Proline iminopeptidase (LOC100793450) in Glycine max [I1ME45]

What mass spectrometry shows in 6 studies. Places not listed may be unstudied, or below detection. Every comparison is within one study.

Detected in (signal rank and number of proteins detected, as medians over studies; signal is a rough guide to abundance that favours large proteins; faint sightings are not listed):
- leaf — rank 1000 of 1900 (3 studies, 1000 to 1600)
- root — rank 1800 of 5500 (1 study)
- alternative protein food — rank 1600 of 4300 (1 study)
- seed — rank 1800 of 3500 (1 study)